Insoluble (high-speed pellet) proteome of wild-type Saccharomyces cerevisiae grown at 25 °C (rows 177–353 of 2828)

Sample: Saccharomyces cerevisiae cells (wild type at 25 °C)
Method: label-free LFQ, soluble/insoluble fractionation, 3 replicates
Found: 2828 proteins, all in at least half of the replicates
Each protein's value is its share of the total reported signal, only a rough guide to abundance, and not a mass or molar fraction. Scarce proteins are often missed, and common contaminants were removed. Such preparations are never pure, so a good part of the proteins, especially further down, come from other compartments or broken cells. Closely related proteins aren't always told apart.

rank,gene,accession,name,abundance (%),usual_location
177,PRT1,P06103,Eukaryotic translation initiation factor 3 subunit B,0.09,cytoplasm
178,TIF34,P40217,Eukaryotic translation initiation factor 3 subunit I,0.089,cytoplasm
179,SUP35,P05453,Eukaryotic peptide chain release factor GTP-binding subunit,0.088,cytoplasm
180,YDJ1,P25491,Mitochondrial protein import protein MAS5,0.088,cytoplasm and perinuclear region
181,RPA190,P10964,DNA-directed RNA polymerase I subunit RPA190,0.087,nucleus and nucleolus
182,SSA1,P10591,Heat shock protein SSA1,0.087,cytoplasm and secreted
183,TOM40,P23644,Mitochondrial import receptor subunit TOM40,0.087,mitochondrion
184,DBP2,P24783,ATP-dependent RNA helicase DBP2,0.087,cytoplasm and nucleus
185,YRA1,Q12159,RNA annealing protein YRA1,0.086,nucleus
186,KAP123,P40069,Importin subunit beta-4,0.086,cytoplasm and nucleus
187,RPS21A,P0C0V8,Small ribosomal subunit protein eS21A,0.085,cytoplasm
188,GVP36,P40531,Protein GVP36,0.085,Golgi
189,EFB1,P32471,Elongation factor 1-beta,0.085,
190,ARX1,Q03862,Probable metalloprotease ARX1,0.084,cytoplasm and nucleus
191,FUN12,P39730,Eukaryotic translation initiation factor 5B,0.083,cytoplasm
192,HYP2,P23301,Eukaryotic translation initiation factor 5A-1,0.083,cytoplasm
193,GRS1,P38088,"Glycine--tRNA ligase 1, mitochondrial",0.083,cytoplasm and mitochondrion
194,ADE3,P07245,"C-1-tetrahydrofolate synthase, cytoplasmic",0.082,cytoplasm and nucleus
195,RLI1,Q03195,Translation initiation factor RLI1,0.082,cytoplasm and nucleus
196,RPS28A/RPS28B,Q3E7X9,Small ribosomal subunit protein eS28A,0.082,cytoplasm
197,CDC60,P26637,"Leucine--tRNA ligase, cytoplasmic",0.081,cytoplasm
198,RPP1B,P10622,Large ribosomal subunit protein P1B,0.08,cytoplasm
199,HOM6,P31116,Homoserine dehydrogenase,0.079,
200,CDC33,P07260,Eukaryotic translation initiation factor 4E,0.078,cytoplasm and nucleus
201,GSP1,P32835,GTP-binding nuclear protein GSP1/CNR1,0.078,nucleus
202,TIF5,P38431,Eukaryotic translation initiation factor 5,0.077,
203,LSP1,Q12230,Sphingolipid long chain base-responsive protein LSP1,0.077,cytoplasm and cell cortex
204,HHT1,P61830,Histone H3,0.075,nucleus and chromosome
205,CLU1,Q03690,Clustered mitochondria protein 1,0.075,cytoplasm
206,EGD1,Q02642,Nascent polypeptide-associated complex subunit beta-1,0.074,cytoplasm and nucleus
207,OLA1,P38219,Obg-like ATPase 1,0.074,cytoplasm
208,ATP3,P38077,"ATP synthase subunit gamma, mitochondrial",0.074,mitochondrion
209,MRT4,P33201,Ribosome assembly factor MRT4,0.074,nucleus and nucleolus
210,SIS1,P25294,Protein SIS1,0.074,cytoplasm and nucleus
211,SES1,P07284,"Serine--tRNA ligase, cytoplasmic",0.073,cytoplasm and cytosol
212,SUP45,P12385,Eukaryotic peptide chain release factor subunit 1,0.073,cytoplasm
213,GSF2,Q04697,Glucose-signaling factor 2,0.073,endoplasmic reticulum
214,GPP1,P41277,Glycerol-1-phosphate phosphohydrolase 1,0.072,cytoplasm and nucleus
215,ACS2,P52910,Acetyl-coenzyme A synthetase 2,0.072,cytoplasm and nucleus
216,ALA1,P40825,"Alanine--tRNA ligase, mitochondrial",0.071,cytoplasm and mitochondrion
217,MGR1,P25573,Mitochondrial inner membrane i-AAA protease supercomplex subunit MGR1,0.071,mitochondrion
218,ERG1,P32476,Squalene epoxidase ERG1,0.071,microsome membrane and endoplasmic reticulum
219,SEC53,P07283,Phosphomannomutase,0.071,cytoplasm
220,TIF3,P34167,Eukaryotic translation initiation factor 4B,0.071,
221,CBF5,P33322,H/ACA ribonucleoprotein complex subunit CBF5,0.07,nucleus and nucleolus
222,SAR1,P20606,Small COPII coat GTPase SAR1,0.068,cytoplasmic vesicle and copii-coated vesicle membrane
223,NOG1,Q02892,Nucleolar GTP-binding protein 1,0.068,nucleus and nucleolus
224,PDB1,P32473,"Pyruvate dehydrogenase E1 component subunit beta, mitochondrial",0.068,mitochondrion
225,CDC48,P25694,Cell division control protein 48,0.067,microsome and endoplasmic reticulum
226,GCN1,P33892,eIF-2-alpha kinase activator GCN1,0.067,cytoplasm
227,RPL39,P04650,Large ribosomal subunit protein eL39,0.066,cytoplasm
228,TSA1,P34760,Peroxiredoxin TSA1,0.066,cytoplasm
229,AAC1,P04710,"ADP,ATP carrier protein 1",0.065,mitochondrion
230,HXT7/HXT6,P39004,High-affinity hexose transporter HXT7,0.065,membrane
231,GUA1,P38625,GMP synthase [glutamine-hydrolyzing],0.064,cytoplasm and cytosol
232,ERG13,P54839,Hydroxymethylglutaryl-CoA synthase,0.064,
233,KRS1,P15180,"Lysine--tRNA ligase, cytoplasmic",0.064,cytoplasm
234,MIS1,P09440,"C-1-tetrahydrofolate synthase, mitochondrial",0.064,mitochondrion
235,IPP1,P00817,Inorganic pyrophosphatase,0.064,cytoplasm
236,RPS7B,P48164,Small ribosomal subunit protein eS7B,0.063,cytoplasm and nucleus
237,TOM70,P07213,Mitochondrial import receptor subunit TOM70,0.063,mitochondrion
238,SDO1,Q07953,Ribosome maturation protein SDO1,0.063,cytoplasm and nucleus
239,CDS1,P38221,Phosphatidate cytidylyltransferase,0.063,endoplasmic reticulum and cytoplasmic vesicle
240,ERG2,P32352,C-8 sterol isomerase ERG2,0.063,endoplasmic reticulum
241,CYS3,P31373,Cystathionine gamma-lyase,0.062,cytoplasm
242,THS1,P04801,"Threonine--tRNA ligase, cytoplasmic",0.062,cytoplasm
243,RHO1,P06780,GTP-binding protein RHO1,0.062,cell membrane and endosome membrane
244,ZEO1,Q08245,Protein ZEO1,0.061,cell membrane
245,ILV3,P39522,"Dihydroxy-acid dehydratase, mitochondrial",0.06,mitochondrion
246,YDR341C,Q05506,"Arginine--tRNA ligase, cytoplasmic",0.06,cytoplasm and cytosol
247,SEC63,P14906,Protein translocation protein SEC63,0.059,endoplasmic reticulum and nucleus
248,RPL17B,P46990,Large ribosomal subunit protein uL22B,0.058,cytoplasm
249,LAT1,P12695,"Dihydrolipoyllysine-residue acetyltransferase component of pyruvate dehydrogenase complex, mitochondrial",0.058,mitochondrion
250,CHC1,P22137,Clathrin heavy chain,0.057,cytoplasmic vesicle membrane and membrane
251,SUI3,P09064,Eukaryotic translation initiation factor 2 subunit beta,0.057,cytoplasm and cytosol
252,RPA135,P22138,DNA-directed RNA polymerase I subunit RPA135,0.056,nucleus and nucleolus
253,DBP3,P20447,ATP-dependent RNA helicase DBP3,0.056,nucleus and nucleolus
254,ALO1,P54783,"D-arabinono-1,4-lactone oxidase",0.055,mitochondrion
255,FRS1,P15624,Phenylalanine--tRNA ligase beta subunit,0.055,cytoplasm
256,NOP2,P40991,25S rRNA (cytosine(2870)-C(5))-methyltransferase,0.055,nucleus and nucleolus
257,HMG1,P12683,3-hydroxy-3-methylglutaryl-coenzyme A reductase 1,0.055,endoplasmic reticulum and nucleus
258,NCP1,P16603,NADPH--cytochrome P450 reductase,0.055,endoplasmic reticulum and mitochondrion
259,HAS1,Q03532,ATP-dependent RNA helicase HAS1,0.055,nucleus and nucleolus
260,TCB3,Q03640,Tricalbin-3,0.054,cell membrane and endoplasmic reticulum
261,ATP7,P30902,"ATP synthase subunit d, mitochondrial",0.053,mitochondrion
262,YBT1,P32386,ATP-dependent bile acid permease,0.053,vacuole
263,NUG1,P40010,Nuclear GTP-binding protein NUG1,0.053,nucleus
264,TIF4631,P39935,Eukaryotic initiation factor 4F subunit p150,0.053,cytoplasm and p-body
265,CCT8,P47079,T-complex protein 1 subunit theta,0.052,cytoplasm
266,ERG5,P54781,C-22 sterol desaturase ERG5,0.052,endoplasmic reticulum
267,SEC21,P32074,Coatomer subunit gamma,0.052,cytoplasm and Golgi
268,CCT3,P39077,T-complex protein 1 subunit gamma,0.052,cytoplasm
269,HXT3,P32466,Low-affinity glucose transporter HXT3,0.052,membrane
270,ATP4,P05626,"ATP synthase subunit 4, mitochondrial",0.051,mitochondrion
271,CCT4,P39078,T-complex protein 1 subunit delta,0.051,cytoplasm
272,RPA49,Q01080,DNA-directed RNA polymerase I subunit RPA49,0.051,nucleus and nucleolus
273,CCT2,P39076,T-complex protein 1 subunit beta,0.051,cytoplasm
274,ERG27,Q12452,3-keto-steroid reductase ERG27,0.05,endoplasmic reticulum and lipid droplet
275,YHR020W,P38708,Putative proline--tRNA ligase YHR020W,0.05,
276,ATP5,P09457,"ATP synthase subunit 5, mitochondrial",0.05,mitochondrion
277,SAM2,P19358,S-adenosylmethionine synthase 2,0.049,
278,SEC17,P32602,Alpha-soluble NSF attachment protein,0.049,membrane
279,ERP1,Q05359,Protein ERP1,0.049,endoplasmic reticulum
280,SHM2,P37291,"Serine hydroxymethyltransferase, cytosolic",0.049,cytoplasm
281,CYT1,P07143,"Cytochrome c1, heme protein, mitochondrial",0.047,mitochondrion
282,TIF6,Q12522,Eukaryotic translation initiation factor 6,0.047,cytoplasm and nucleus
283,RPL4B,P49626,Large ribosomal subunit protein uL4B,0.047,cytoplasm and nucleus
284,VMA13,P41807,V-type proton ATPase subunit H,0.047,vacuole
285,PDI1,P17967,Protein disulfide-isomerase,0.046,endoplasmic reticulum
286,RPN2,P32565,26S proteasome regulatory subunit RPN2,0.046,
287,MES1,P00958,"Methionine--tRNA ligase, cytoplasmic",0.046,cytoplasm
288,ENO1,P00924,Enolase 1,0.046,cytoplasm
289,FAA4,P47912,Long-chain-fatty-acid--CoA ligase 4,0.046,lipid droplet
290,TSL1,P38427,Trehalose synthase complex regulatory subunit TSL1,0.046,cytoplasm
291,PST2,Q12335,Protoplast secreted protein 2,0.046,secreted
292,SSS1,P35179,Protein transport protein SSS1,0.045,endoplasmic reticulum
293,IDH1,P28834,"Isocitrate dehydrogenase [NAD] subunit 1, mitochondrial",0.045,mitochondrion
294,MIC60,P36112,MICOS complex subunit MIC60,0.045,mitochondrion
295,WBP1,P33767,Dolichyl-diphosphooligosaccharide--protein glycosyltransferase subunit WBP1,0.045,endoplasmic reticulum
296,ILV2,P07342,"Acetolactate synthase catalytic subunit, mitochondrial",0.044,mitochondrion
297,PDA1,P16387,"Pyruvate dehydrogenase E1 component subunit alpha, mitochondrial",0.044,mitochondrion
298,QCR7,P00128,"Cytochrome b-c1 complex subunit 7, mitochondrial",0.044,mitochondrion
299,GAS5,Q08193,"1,3-beta-glucanosyltransferase GAS5",0.044,secreted and cell wall
300,GLN4,P13188,Glutamine--tRNA ligase,0.044,
301,RLP7,P40693,Ribosome biogenesis protein RLP7,0.044,nucleus and nucleolus
302,NPL3,Q01560,Serine/arginine (SR)-type shuttling mRNA binding protein NPL3,0.044,cytoplasm and nucleus
303,POM152,P39685,Nucleoporin POM152,0.044,nucleus and nuclear pore complex
304,EHT1,P38295,Medium-chain fatty acid ethyl ester synthase/esterase 2,0.043,
305,SEC27,P41811,Coatomer subunit beta',0.043,cytoplasm and Golgi
306,VMA6,P32366,V-type proton ATPase subunit d,0.043,vacuole
307,EBP2,P36049,rRNA-processing protein EBP2,0.043,nucleus and nucleolus
308,ERB1,Q04660,Ribosome biogenesis protein ERB1,0.042,nucleus and nucleolus
309,CIC1,P38779,Proteasome-interacting protein CIC1,0.042,nucleus and nucleolus
310,SEC4,P07560,Ras-related protein SEC4,0.042,cytoplasmic vesicle and secretory vesicle membrane
311,TCP1,P12612,T-complex protein 1 subunit alpha,0.042,cytoplasm
312,BGL2,P15703,"Glucan 1,3-beta-glucosidase",0.041,secreted and cell wall
313,CCT7,P42943,T-complex protein 1 subunit eta,0.041,cytoplasm
314,ERG20,P08524,Farnesyl pyrophosphate synthase,0.041,
315,PHO88,P38264,SRP-independent targeting protein 3,0.041,endoplasmic reticulum and mitochondrion
316,FRS2,P15625,Phenylalanine--tRNA ligase alpha subunit,0.041,cytoplasm
317,GLC7,P32598,Serine/threonine-protein phosphatase PP1-2,0.04,cytoplasm and nucleus
318,THR4,P16120,Threonine synthase,0.04,
319,ARA1,P38115,D-arabinose dehydrogenase [NAD(P)+] heavy chain,0.04,cytoplasm
320,YPT31,P38555,GTP-binding protein YPT31/YPT8,0.04,Golgi
321,ERG10,P41338,Acetyl-CoA acetyltransferase,0.04,cytoplasm and cytosol
322,NCE102,Q12207,Non-classical export protein 2,0.04,cell membrane
323,OLE1,P21147,Acyl-CoA desaturase 1,0.04,endoplasmic reticulum
324,ARF1,P11076,ADP-ribosylation factor 1,0.039,Golgi
325,MET6,P05694,5-methyltetrahydropteroyltriglutamate--homocysteine methyltransferase,0.039,
326,NAN1,Q02931,NET1-associated nuclear protein 1,0.039,nucleus and nucleolus
327,BAT1,P38891,"Branched-chain-amino-acid aminotransferase, mitochondrial",0.039,mitochondrion
328,YOP1,Q12402,Protein YOP1,0.039,endoplasmic reticulum and Golgi
329,PET10,P36139,Protein PET10,0.038,lipid droplet and membrane
330,RPC40,P07703,DNA-directed RNA polymerases I and III subunit RPAC1,0.038,nucleus and nucleolus
331,DED81,P38707,"Asparagine--tRNA ligase, cytoplasmic",0.038,cytoplasm and cytosol
332,ACO1,P19414,"Aconitate hydratase, mitochondrial",0.038,mitochondrion and cytoplasm
333,FUR1,P18562,Uracil phosphoribosyltransferase,0.038,
334,HSP104,P31539,Heat shock protein 104,0.038,cytoplasm and nucleus
335,STI1,P15705,Heat shock protein STI1,0.038,cytoplasm
336,VTC4,P47075,Vacuolar transporter chaperone complex subunit 4,0.037,vacuole and cytoplasm
337,RPL26A,P05743,Large ribosomal subunit protein uL24A,0.037,cytoplasm
338,CBR1,P38626,NADH-cytochrome b5 reductase 1,0.037,mitochondrion
339,RPL33B,P41056,Large ribosomal subunit protein eL33B,0.037,cytoplasm
340,HOM2,P13663,Aspartate-semialdehyde dehydrogenase,0.037,cytoplasm and cytosol
341,UTP4,Q06679,U3 small nucleolar RNA-associated protein 4,0.036,nucleus and nucleolus
342,MNN2,P38069,"Alpha-1,2-mannosyltransferase MNN2",0.036,Golgi
343,ASK10,P48361,Activator of SKN7 protein 10,0.036,cytoplasm
344,GLY1,P37303,Low specificity L-threonine aldolase,0.036,
345,UTP10,P42945,U3 small nucleolar RNA-associated protein 10,0.035,nucleus and nucleolus
346,EMP24,P32803,Endosomal protein P24B,0.035,endoplasmic reticulum and Golgi
347,TYS1,P36421,"Tyrosine--tRNA ligase, cytoplasmic",0.035,cytoplasm and nucleus
348,GFA1,P14742,Glutamine--fructose-6-phosphate aminotransferase [isomerizing],0.035,
349,MVD1,P32377,Diphosphomevalonate decarboxylase,0.035,
350,SEC23,P15303,Protein transport protein SEC23,0.035,cytoplasmic vesicle and copii-coated vesicle membrane
351,SHE10,P53075,Outer spore wall assembly protein SHE10,0.035,mitochondrion
352,VMA4,P22203,V-type proton ATPase subunit E,0.035,vacuole
353,YNR021W,P53723,UPF0674 endoplasmic reticulum membrane protein YNR021W,0.034,endoplasmic reticulum